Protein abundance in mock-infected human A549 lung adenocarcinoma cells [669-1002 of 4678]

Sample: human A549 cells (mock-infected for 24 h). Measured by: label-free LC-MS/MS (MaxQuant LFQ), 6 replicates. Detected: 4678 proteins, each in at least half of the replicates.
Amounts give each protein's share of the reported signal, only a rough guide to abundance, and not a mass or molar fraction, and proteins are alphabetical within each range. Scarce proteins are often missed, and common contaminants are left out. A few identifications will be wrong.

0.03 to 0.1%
{"Gene": "ACTR2", "Protein": "Actin-related protein 2"}
{"Gene": "ARHGAP1", "Protein": "Rho GTPase-activating protein 1"}
{"Gene": "H1-2", "Protein": "Histone H1.2"}
{"Gene": "HNRNPUL2", "Protein": "Heterogeneous nuclear ribonucleoprotein U-like protein 2"}
{"Gene": "MTREX", "Protein": "Exosome RNA helicase MTR4"}
{"Gene": "MYH10", "Protein": "Myosin-10"}
{"Gene": "PABPC4", "Protein": "Polyadenylate-binding protein 4"}
{"Gene": "PNPT1", "Protein": "Polyribonucleotide nucleotidyltransferase 1, mitochondrial"}
{"Gene": "RPS26", "Protein": "Small ribosomal subunit protein eS26"}
{"Gene": "SMC3", "Protein": "Structural maintenance of chromosomes protein 3"}
{"Gene": "SRSF7", "Protein": "Serine/arginine-rich splicing factor 7"}
{"Gene": "ST13", "Protein": "Hsc70-interacting protein"}
{"Gene": "TUBB4B", "Protein": "Tubulin beta-4B chain"}

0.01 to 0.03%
{"Gene": "ABCC1", "Description": "Multidrug resistance-associated protein 1"}
{"Gene": "ABCF1", "Description": "ATP-binding cassette sub-family F member 1"}
{"Gene": "ACAA2", "Description": "3-ketoacyl-CoA thiolase, mitochondrial"}
{"Gene": "ACIN1", "Description": "Apoptotic chromatin condensation inducer in the nucleus"}
{"Gene": "ACO1", "Description": "Cytoplasmic aconitate hydratase"}
{"Gene": "ACOT7", "Description": "Cytosolic acyl coenzyme A thioester hydrolase"}
{"Gene": "ACOT9", "Description": "Acyl-coenzyme A thioesterase 9, mitochondrial"}
{"Gene": "ACP1", "Description": "Low molecular weight phosphotyrosine protein phosphatase"}
{"Gene": "ADSL", "Description": "Adenylosuccinate lyase"}
{"Gene": "ADSS2", "Description": "Adenylosuccinate synthetase isozyme 2"}
{"Gene": "AGPS", "Description": "Alkyldihydroxyacetonephosphate synthase, peroxisomal"}
{"Gene": "AK2", "Description": "Adenylate kinase 2, mitochondrial"}
{"Gene": "ALDH1B1", "Description": "Aldehyde dehydrogenase X, mitochondrial"}
{"Gene": "ALDH7A1", "Description": "Alpha-aminoadipic semialdehyde dehydrogenase"}
{"Gene": "ALDH9A1", "Description": "4-trimethylaminobutyraldehyde dehydrogenase"}
{"Gene": "ANP32B", "Description": "Acidic leucine-rich nuclear phosphoprotein 32 family member B"}
{"Gene": "ANXA6", "Description": "Annexin A6"}
{"Gene": "ANXA7", "Description": "Annexin A7"}
{"Gene": "AP1G1", "Description": "AP-1 complex subunit gamma-1"}
{"Gene": "AP2A1", "Description": "AP-2 complex subunit alpha-1"}
{"Gene": "AP2M1", "Description": "AP-2 complex subunit mu"}
{"Gene": "AP3B1", "Description": "AP-3 complex subunit beta-1"}
{"Gene": "ARF1", "Description": "ADP-ribosylation factor 1"}
{"Gene": "ARPC1B", "Description": "Actin-related protein 2/3 complex subunit 1B"}
{"Gene": "ARPC3", "Description": "Actin-related protein 2/3 complex subunit 3"}
{"Gene": "ATL3", "Description": "Atlastin-3"}
{"Gene": "ATP2B1", "Description": "Plasma membrane calcium-transporting ATPase 1"}
{"Gene": "ATP5MG", "Description": "ATP synthase F(0) complex subunit g, mitochondrial"}
{"Gene": "ATP5PD", "Description": "ATP synthase peripheral stalk subunit d, mitochondrial"}
{"Gene": "ATP6V1A", "Description": "V-type proton ATPase catalytic subunit A"}
{"Gene": "ATXN2L", "Description": "Ataxin-2-like protein"}
{"Gene": "BAG2", "Description": "BAG family molecular chaperone regulator 2"}
{"Gene": "BAG3", "Description": "BAG family molecular chaperone regulator 3"}
{"Gene": "BAZ1B", "Description": "Tyrosine-protein kinase BAZ1B"}
{"Gene": "BRIX1", "Description": "Ribosome biogenesis protein BRX1 homolog"}
{"Gene": "BUB3", "Description": "Mitotic checkpoint protein BUB3"}
{"Gene": "BZW2", "Description": "eIF5-mimic protein 1"}
{"Gene": "CA12", "Description": "Carbonic anhydrase 12"}
{"Gene": "CAPZA1", "Description": "F-actin-capping protein subunit alpha-1"}
{"Gene": "CAPZB", "Description": "F-actin-capping protein subunit beta"}
{"Gene": "CARS1", "Description": "Cysteine--tRNA ligase, cytoplasmic"}
{"Gene": "CCAR1", "Description": "Cell division cycle and apoptosis regulator protein 1"}
{"Gene": "CCAR2", "Description": "Cell cycle and apoptosis regulator protein 2"}
{"Gene": "CCDC47", "Description": "PAT complex subunit CCDC47"}
{"Gene": "CDC37", "Description": "Hsp90 co-chaperone Cdc37"}
{"Gene": "CHORDC1", "Description": "Cysteine and histidine-rich domain-containing protein 1"}
{"Gene": "CLIP1", "Description": "CAP-Gly domain-containing linker protein 1"}
{"Gene": "CLTA", "Description": "Clathrin light chain A"}
{"Gene": "CNOT1", "Description": "CCR4-NOT transcription complex subunit 1"}
{"Gene": "CNP", "Description": "2',3'-cyclic-nucleotide 3'-phosphodiesterase"}
{"Gene": "COPE", "Description": "Coatomer subunit epsilon"}
{"Gene": "COPS2", "Description": "COP9 signalosome complex subunit 2"}
{"Gene": "COPS4", "Description": "COP9 signalosome complex subunit 4"}
{"Gene": "COX6C", "Description": "Cytochrome c oxidase subunit 6C"}
{"Gene": "CRK", "Description": "Adapter molecule crk"}
{"Gene": "CSNK2A1/CSNK2A3", "Description": "Casein kinase II subunit alpha"}
{"Gene": "CSTF2", "Description": "Cleavage stimulation factor subunit 2"}
{"Gene": "CTSD", "Description": "Cathepsin D"}
{"Gene": "CUL1", "Description": "Cullin-1"}
{"Gene": "CYC1", "Description": "Cytochrome c1, heme protein, mitochondrial"}
{"Gene": "DCTN1", "Description": "Dynactin subunit 1"}
{"Gene": "DCTN2", "Description": "Dynactin subunit 2"}
{"Gene": "DDT/DDTL", "Description": "D-dopachrome decarboxylase"}
{"Gene": "DDX19A", "Description": "ATP-dependent RNA helicase DDX19A"}
{"Gene": "DDX23", "Description": "Probable ATP-dependent RNA helicase DDX23"}
{"Gene": "DDX42", "Description": "ATP-dependent RNA helicase DDX42"}
{"Gene": "DIABLO", "Description": "Diablo IAP-binding mitochondrial protein"}
{"Gene": "DIAPH1", "Description": "Protein diaphanous homolog 1"}
{"Gene": "DKC1", "Description": "H/ACA ribonucleoprotein complex subunit DKC1"}
{"Gene": "DLST", "Description": "Dihydrolipoyllysine-residue succinyltransferase component of 2-oxoglutarate dehydrogenase complex, mitochondrial"}
{"Gene": "DNAJA2", "Description": "DnaJ homolog subfamily A member 2"}
{"Gene": "DNAJB1", "Description": "DnaJ homolog subfamily B member 1"}
{"Gene": "DNAJC7", "Description": "DnaJ homolog subfamily C member 7"}
{"Gene": "DNM1", "Description": "Dynamin-1"}
{"Gene": "DNM1L", "Description": "Dynamin-1-like protein"}
{"Gene": "DPP3", "Description": "Dipeptidyl peptidase 3"}
{"Gene": "DSP", "Description": "Desmoplakin"}
{"Gene": "DUT", "Description": "Deoxyuridine 5'-triphosphate nucleotidohydrolase, mitochondrial"}
{"Gene": "DYNC1LI1", "Description": "Cytoplasmic dynein 1 light intermediate chain 1"}
{"Gene": "ECHS1", "Description": "Enoyl-CoA hydratase, mitochondrial"}
{"Gene": "EDF1", "Description": "Endothelial differentiation-related factor 1"}
{"Gene": "EEF1A2", "Description": "Elongation factor 1-alpha 2"}
{"Gene": "EGFR", "Description": "Epidermal growth factor receptor"}
{"Gene": "EHD2", "Description": "EH domain-containing protein 2"}
{"Gene": "EIF2AK2", "Description": "Interferon-induced, double-stranded RNA-activated protein kinase"}
{"Gene": "EIF3G", "Description": "Eukaryotic translation initiation factor 3 subunit G"}
{"Gene": "EIF3J", "Description": "Eukaryotic translation initiation factor 3 subunit J"}
{"Gene": "EIF3K", "Description": "Eukaryotic translation initiation factor 3 subunit K"}
{"Gene": "EIF5", "Description": "Eukaryotic translation initiation factor 5"}
{"Gene": "ELAC2", "Description": "Zinc phosphodiesterase ELAC protein 2"}
{"Gene": "ELOB", "Description": "Elongin-B"}
{"Gene": "ELOC", "Description": "Elongin-C"}
{"Gene": "EMC1", "Description": "ER membrane protein complex subunit 1"}
{"Gene": "EML4", "Description": "Echinoderm microtubule-associated protein-like 4"}
{"Gene": "EPB41L2", "Description": "Band 4.1-like protein 2"}
{"Gene": "EPHA2", "Description": "Ephrin type-A receptor 2"}
{"Gene": "ERO1A", "Description": "ERO1-like protein alpha"}
{"Gene": "ERP29", "Description": "Endoplasmic reticulum resident protein 29"}
{"Gene": "ERP44", "Description": "Endoplasmic reticulum resident protein 44"}
{"Gene": "ESD", "Description": "S-formylglutathione hydrolase"}
{"Gene": "ESYT1", "Description": "Extended synaptotagmin-1"}
{"Gene": "EWSR1", "Description": "RNA-binding protein EWS"}
{"Gene": "FADS2", "Description": "Acyl-CoA 6-desaturase"}
{"Gene": "FAM120A", "Description": "Constitutive coactivator of PPAR-gamma-like protein 1"}
{"Gene": "FH", "Description": "Fumarate hydratase, mitochondrial"}
{"Gene": "FKBP1A/FKBP1C", "Description": "Peptidyl-prolyl cis-trans isomerase FKBP1A"}
{"Gene": "FLII", "Description": "Protein flightless-1 homolog"}
{"Gene": "FUBP3", "Description": "Far upstream element-binding protein 3"}
{"Gene": "GCLM", "Description": "Glutamate--cysteine ligase regulatory subunit"}
{"Gene": "GEMIN5", "Description": "Gem-associated protein 5"}
{"Gene": "GFM1", "Description": "Elongation factor G, mitochondrial"}
{"Gene": "GLO1", "Description": "Lactoylglutathione lyase"}
{"Gene": "GLOD4", "Description": "Glyoxalase domain-containing protein 4"}
{"Gene": "GLS", "Description": "Glutaminase kidney isoform, mitochondrial"}
{"Gene": "GNB2", "Description": "Guanine nucleotide-binding protein G(I)/G(S)/G(T) subunit beta-2"}
{"Gene": "GNL3", "Description": "Guanine nucleotide-binding protein-like 3"}
{"Gene": "GOLGB1", "Description": "Golgin subfamily B member 1"}
{"Gene": "GOT1", "Description": "Aspartate aminotransferase, cytoplasmic"}
{"Gene": "GPD2", "Description": "Glycerol-3-phosphate dehydrogenase, mitochondrial"}
{"Gene": "GPS1", "Description": "COP9 signalosome complex subunit 1"}
{"Gene": "GRHPR", "Description": "Glyoxylate reductase/hydroxypyruvate reductase"}
{"Gene": "GRPEL1", "Description": "GrpE protein homolog 1, mitochondrial"}
{"Gene": "GSS", "Description": "Glutathione synthetase"}
{"Gene": "HDAC2", "Description": "Histone deacetylase 2"}
{"Gene": "HEATR1", "Description": "HEAT repeat-containing protein 1"}
{"Gene": "HMGB2", "Description": "High mobility group protein B2"}
{"Gene": "HMGB3", "Description": "High mobility group protein B3"}
{"Gene": "HMGCS1", "Description": "Hydroxymethylglutaryl-CoA synthase, cytoplasmic"}
{"Gene": "HNRNPH3", "Description": "Heterogeneous nuclear ribonucleoprotein H3"}
{"Gene": "HSD17B12", "Description": "Very-long-chain 3-oxoacyl-CoA reductase"}
{"Gene": "HTATIP2", "Description": "Protein HTATIP2"}
{"Gene": "HYOU1", "Description": "Hypoxia up-regulated protein 1"}
{"Gene": "IDH2", "Description": "Isocitrate dehydrogenase [NADP], mitochondrial"}
{"Gene": "IDH3A", "Description": "Isocitrate dehydrogenase [NAD] subunit alpha, mitochondrial"}
{"Gene": "IDH3B", "Description": "Isocitrate dehydrogenase [NAD] subunit beta, mitochondrial"}
{"Gene": "IGF2BP3", "Description": "Insulin-like growth factor 2 mRNA-binding protein 3"}
{"Gene": "INF2", "Description": "Inverted formin-2"}
{"Gene": "ITGA3", "Description": "Integrin alpha-3"}
{"Gene": "ITPA", "Description": "Inosine triphosphate pyrophosphatase"}
{"Gene": "JPT2", "Description": "Jupiter microtubule associated homolog 2"}
{"Gene": "LAP3", "Description": "Cytosol aminopeptidase"}
{"Gene": "LETM1", "Description": "Mitochondrial proton/calcium exchanger protein"}
{"Gene": "LGALS3", "Description": "Galectin-3"}
{"Gene": "LMAN2", "Description": "Vesicular integral-membrane protein VIP36"}
{"Gene": "LONP1", "Description": "Lon protease homolog, mitochondrial"}
{"Gene": "LRRC47", "Description": "Leucine-rich repeat-containing protein 47"}
{"Gene": "LRRFIP1", "Description": "Leucine-rich repeat flightless-interacting protein 1"}
{"Gene": "LUC7L2", "Description": "Putative RNA-binding protein Luc7-like 2"}
{"Gene": "MAP2K1", "Description": "Dual specificity mitogen-activated protein kinase kinase 1"}
{"Gene": "MAP7", "Description": "Ensconsin"}
{"Gene": "MESD", "Description": "LRP chaperone MESD"}
{"Gene": "MGST1", "Description": "Microsomal glutathione S-transferase 1"}
{"Gene": "MID1", "Description": "E3 ubiquitin-protein ligase Midline-1"}
{"Gene": "MPRIP", "Description": "Myosin phosphatase Rho-interacting protein"}
{"Gene": "MTCH2", "Description": "Mitochondrial carrier homolog 2"}
{"Gene": "MYDGF", "Description": "Myeloid-derived growth factor"}
{"Gene": "MYL12B", "Description": "Myosin regulatory light chain 12B"}
{"Gene": "MYO18A", "Description": "Unconventional myosin-XVIIIa"}
{"Gene": "MYO1E", "Description": "Unconventional myosin-Ie"}
{"Gene": "NAA10", "Description": "N-alpha-acetyltransferase 10"}
{"Gene": "NAPA", "Description": "Alpha-soluble NSF attachment protein"}
{"Gene": "NAT10", "Description": "RNA cytidine acetyltransferase"}
{"Gene": "NBEAL2", "Description": "Neurobeachin-like protein 2"}
{"Gene": "NCAPD2", "Description": "Condensin complex subunit 1"}
{"Gene": "NDUFV1", "Description": "NADH dehydrogenase [ubiquinone] flavoprotein 1, mitochondrial"}
{"Gene": "NHERF1", "Description": "Na(+)/H(+) exchange regulatory cofactor NHE-RF1"}
{"Gene": "NIBAN2", "Description": "Protein Niban 2"}
{"Gene": "NMT1", "Description": "Glycylpeptide N-tetradecanoyltransferase 1"}
{"Gene": "NOC2L", "Description": "Nucleolar complex protein 2 homolog"}
{"Gene": "NOMO2/NOMO3", "Description": "BOS complex subunit NOMO2"}
{"Gene": "NUBP2", "Description": "Cytosolic Fe-S cluster assembly factor NUBP2"}
{"Gene": "NUDT21", "Description": "Cleavage and polyadenylation specificity factor subunit 5"}
{"Gene": "NUDT5", "Description": "ADP-sugar pyrophosphatase"}
{"Gene": "NUP133", "Description": "Nuclear pore complex protein Nup133"}
{"Gene": "NUP155", "Description": "Nuclear pore complex protein Nup155"}
{"Gene": "NUP205", "Description": "Nuclear pore complex protein Nup205"}
{"Gene": "NUP210", "Description": "Nuclear pore membrane glycoprotein 210"}
{"Gene": "NUP214", "Description": "Nuclear pore complex protein Nup214"}
{"Gene": "NUP93", "Description": "Nuclear pore complex protein Nup93"}
{"Gene": "NUTF2", "Description": "Nuclear transport factor 2"}
{"Gene": "OAT", "Description": "Ornithine aminotransferase, mitochondrial"}
{"Gene": "OGDH", "Description": "2-oxoglutarate dehydrogenase complex component E1"}
{"Gene": "PAK2", "Description": "Serine/threonine-protein kinase PAK 2"}
{"Gene": "PALLD", "Description": "Palladin"}
{"Gene": "PC", "Description": "Pyruvate carboxylase, mitochondrial"}
{"Gene": "PCMT1", "Description": "Protein-L-isoaspartate(D-aspartate) O-methyltransferase"}
{"Gene": "PCNP", "Description": "PEST proteolytic signal-containing nuclear protein"}
{"Gene": "PCYOX1", "Description": "Prenylcysteine oxidase 1"}
{"Gene": "PDHA1", "Description": "Pyruvate dehydrogenase E1 component subunit alpha, somatic form, mitochondrial"}
{"Gene": "PDHB", "Description": "Pyruvate dehydrogenase E1 component subunit beta, mitochondrial"}
{"Gene": "PDLIM1", "Description": "PDZ and LIM domain protein 1"}
{"Gene": "PDS5A", "Description": "Sister chromatid cohesion protein PDS5 homolog A"}
{"Gene": "PEPD", "Description": "Xaa-Pro dipeptidase"}
{"Gene": "PES1", "Description": "Pescadillo homolog"}
{"Gene": "PFDN6", "Description": "Prefoldin subunit 6"}
{"Gene": "PFKM", "Description": "ATP-dependent 6-phosphofructokinase, muscle type"}
{"Gene": "PFN2", "Description": "Profilin-2"}
{"Gene": "PGAM5", "Description": "Serine/threonine-protein phosphatase PGAM5, mitochondrial"}
{"Gene": "PGLS", "Description": "6-phosphogluconolactonase"}
{"Gene": "PGRMC1", "Description": "Membrane-associated progesterone receptor component 1"}
{"Gene": "PIR", "Description": "Pirin"}
{"Gene": "PITRM1", "Description": "Presequence protease, mitochondrial"}
{"Gene": "PMM2", "Description": "Phosphomannomutase 2"}
{"Gene": "PNN", "Description": "Pinin"}
{"Gene": "POLR2B", "Description": "DNA-directed RNA polymerase II subunit RPB2"}
{"Gene": "PPA2", "Description": "Inorganic pyrophosphatase 2, mitochondrial"}
{"Gene": "PPID", "Description": "Peptidyl-prolyl cis-trans isomerase D"}
{"Gene": "PPP1CB", "Description": "Serine/threonine-protein phosphatase PP1-beta catalytic subunit"}
{"Gene": "PPP1R9A", "Description": "Neurabin-1"}
{"Gene": "PRDX3", "Description": "Thioredoxin-dependent peroxide reductase, mitochondrial"}
{"Gene": "PRMT5", "Description": "Protein arginine N-methyltransferase 5"}
{"Gene": "PRPF6", "Description": "Pre-mRNA-processing factor 6"}
{"Gene": "PRRC2C", "Description": "Protein PRRC2C"}
{"Gene": "PSIP1", "Description": "PC4 and SFRS1-interacting protein"}
{"Gene": "PSMB2", "Description": "Proteasome subunit beta type-2"}
{"Gene": "PSMD14", "Description": "26S proteasome non-ATPase regulatory subunit 14"}
{"Gene": "PSMD5", "Description": "26S proteasome non-ATPase regulatory subunit 5"}
{"Gene": "PTMS", "Description": "Parathymosin"}
{"Gene": "PYCR1", "Description": "Pyrroline-5-carboxylate reductase 1, mitochondrial"}
{"Gene": "RAB14", "Description": "Ras-related protein Rab-14"}
{"Gene": "RAB2A", "Description": "Ras-related protein Rab-2A"}
{"Gene": "RAB5C", "Description": "Ras-related protein Rab-5C"}
{"Gene": "RAB7A", "Description": "Ras-related protein Rab-7a"}
{"Gene": "RAC1/RAC2", "Description": "Ras-related C3 botulinum toxin substrate 1"}
{"Gene": "RAD50", "Description": "DNA repair protein RAD50"}
{"Gene": "RAI14", "Description": "Ankycorbin"}
{"Gene": "RALY", "Description": "RNA-binding protein Raly"}
{"Gene": "RANGAP1", "Description": "Ran GTPase-activating protein 1"}
{"Gene": "RAP1B", "Description": "Ras-related protein Rap-1b"}
{"Gene": "RBM39", "Description": "RNA-binding protein 39"}
{"Gene": "RBM4", "Description": "RNA-binding protein 4"}
{"Gene": "RBM8A", "Description": "RNA-binding protein 8A"}
{"Gene": "RCC2", "Description": "Protein RCC2"}
{"Gene": "RCN1", "Description": "Reticulocalbin-1"}
{"Gene": "REEP5", "Description": "Receptor expression-enhancing protein 5"}
{"Gene": "RNH1", "Description": "Ribonuclease inhibitor"}
{"Gene": "RNPEP", "Description": "Aminopeptidase B"}
{"Gene": "ROCK2", "Description": "Rho-associated protein kinase 2"}
{"Gene": "RPA1", "Description": "Replication protein A 70 kDa DNA-binding subunit"}
{"Gene": "RPL22", "Description": "Large ribosomal subunit protein eL22"}
{"Gene": "RPL36AL", "Description": "Ribosomal protein eL42-like"}
{"Gene": "RPL37A", "Description": "Large ribosomal subunit protein eL43"}
{"Gene": "RPS6KA3", "Description": "Ribosomal protein S6 kinase alpha-3"}
{"Gene": "RRP12", "Description": "RRP12-like protein"}
{"Gene": "RTRAF", "Description": "RNA transcription, translation and transport factor protein"}
{"Gene": "S100A16", "Description": "Protein S100-A16"}
{"Gene": "SAFB", "Description": "Scaffold attachment factor B1"}
{"Gene": "SARNP", "Description": "SAP domain-containing ribonucleoprotein"}
{"Gene": "SCP2", "Description": "Sterol carrier protein 2"}
{"Gene": "SEC23IP", "Description": "SEC23-interacting protein"}
{"Gene": "SEC31A", "Description": "Protein transport protein Sec31A"}
{"Gene": "SEPTIN11", "Description": "Septin-11"}
{"Gene": "SEPTIN7", "Description": "Septin-7"}
{"Gene": "SERPINB6", "Description": "Serpin B6"}
{"Gene": "SERPINE1", "Description": "Plasminogen activator inhibitor 1"}
{"Gene": "SF1", "Description": "Splicing factor 1"}
{"Gene": "SF3A3", "Description": "Splicing factor 3A subunit 3"}
{"Gene": "SFXN1", "Description": "Sideroflexin-1"}
{"Gene": "SHTN1", "Description": "Shootin-1"}
{"Gene": "SLC1A5", "Description": "Neutral amino acid transporter B(0)"}
{"Gene": "SLC25A13", "Description": "Electrogenic aspartate/glutamate antiporter SLC25A13, mitochondrial"}
{"Gene": "SLK", "Description": "STE20-like serine/threonine-protein kinase"}
{"Gene": "SMARCA1", "Description": "SWI/SNF-related matrix-associated actin-dependent regulator of chromatin subfamily A member 1"}
{"Gene": "SMARCA5", "Description": "SWI/SNF-related matrix-associated actin-dependent regulator of chromatin subfamily A member 5"}
{"Gene": "SMG1", "Description": "Serine/threonine-protein kinase SMG1"}
{"Gene": "SNRPA1", "Description": "U2 small nuclear ribonucleoprotein A'"}
{"Gene": "SNRPD1", "Description": "Small nuclear ribonucleoprotein Sm D1"}
{"Gene": "SNRPD3", "Description": "Small nuclear ribonucleoprotein Sm D3"}
{"Gene": "SNX1", "Description": "Sorting nexin-1"}
{"Gene": "SNX2", "Description": "Sorting nexin-2"}
{"Gene": "SOD1", "Description": "Superoxide dismutase [Cu-Zn]"}
{"Gene": "SQOR", "Description": "Sulfide:quinone oxidoreductase, mitochondrial"}
{"Gene": "SQSTM1", "Description": "Sequestosome-1"}
{"Gene": "SRM", "Description": "Spermidine synthase"}
{"Gene": "SRP14", "Description": "Signal recognition particle 14 kDa protein"}
{"Gene": "SRP54", "Description": "Signal recognition particle subunit SRP54"}
{"Gene": "SRSF9", "Description": "Serine/arginine-rich splicing factor 9"}
{"Gene": "STAT3", "Description": "Signal transducer and activator of transcription 3"}
{"Gene": "STMN1", "Description": "Stathmin"}
{"Gene": "STOML2", "Description": "Stomatin-like protein 2, mitochondrial"}
{"Gene": "SUB1", "Description": "Activated RNA polymerase II transcriptional coactivator p15"}
{"Gene": "SUCLG1", "Description": "Succinate--CoA ligase [ADP/GDP-forming] subunit alpha, mitochondrial"}
{"Gene": "SUCLG2", "Description": "Succinate--CoA ligase [GDP-forming] subunit beta, mitochondrial"}
{"Gene": "SUGT1", "Description": "Protein SGT1 homolog"}
{"Gene": "SUPT5H", "Description": "Transcription elongation factor SPT5"}
{"Gene": "SYNE2", "Description": "Nesprin-2"}
{"Gene": "TARDBP", "Description": "TAR DNA-binding protein 43"}
{"Gene": "TBRG4", "Description": "FAST kinase domain-containing protein 4"}
{"Gene": "TCEA1", "Description": "Transcription elongation factor A protein 1"}
{"Gene": "TCERG1", "Description": "Transcription elongation regulator 1"}
{"Gene": "TCOF1", "Description": "Treacle protein"}
{"Gene": "TIMM50", "Description": "Mitochondrial import inner membrane translocase subunit TIM50"}
{"Gene": "TMOD3", "Description": "Tropomodulin-3"}
{"Gene": "TMX1", "Description": "Thioredoxin-related transmembrane protein 1"}
{"Gene": "TNS3", "Description": "Tensin-3"}
{"Gene": "TOP2B", "Description": "DNA topoisomerase 2-beta"}
{"Gene": "TRAPPC2L", "Description": "Trafficking protein particle complex subunit 2-like protein"}
{"Gene": "TRIM25", "Description": "E3 ubiquitin/ISG15 ligase TRIM25"}
{"Gene": "TRIM4", "Description": "E3 ubiquitin-protein ligase TRIM4"}
{"Gene": "TRMT112", "Description": "Multifunctional methyltransferase subunit TRM112-like protein"}
{"Gene": "TSN", "Description": "Translin"}
{"Gene": "TXNDC17", "Description": "Thioredoxin domain-containing protein 17"}
{"Gene": "UBA6", "Description": "Ubiquitin-like modifier-activating enzyme 6"}
{"Gene": "UBAP2L", "Description": "Ubiquitin-associated protein 2-like"}
{"Gene": "UBE2L3", "Description": "Ubiquitin-conjugating enzyme E2 L3"}
{"Gene": "UBTF", "Description": "Nucleolar transcription factor 1"}
{"Gene": "UMPS", "Description": "Uridine 5'-monophosphate synthase"}
{"Gene": "UPF1", "Description": "Regulator of nonsense transcripts 1"}
{"Gene": "UQCRFS1", "Description": "Cytochrome b-c1 complex subunit Rieske, mitochondrial"}
{"Gene": "USO1", "Description": "General vesicular transport factor p115"}
{"Gene": "USP10", "Description": "Ubiquitin carboxyl-terminal hydrolase 10"}
{"Gene": "USP9X", "Description": "Ubiquitin carboxyl-terminal hydrolase 9X"}
{"Gene": "VAPA", "Description": "Vesicle-associated membrane protein-associated protein A"}
{"Gene": "VASP", "Description": "Vasodilator-stimulated phosphoprotein"}
{"Gene": "VAT1", "Description": "Synaptic vesicle membrane protein VAT-1 homolog"}
{"Gene": "VPS26A", "Description": "Vacuolar protein sorting-associated protein 26A"}
{"Gene": "VPS29", "Description": "Vacuolar protein sorting-associated protein 29"}
{"Gene": "WBP11", "Description": "WW domain-binding protein 11"}
{"Gene": "XRN1", "Description": "5'-3' exoribonuclease 1"}
{"Gene": "YWHAQ", "Description": "14-3-3 protein theta"}
{"Gene": "ZYX", "Description": "Zyxin"}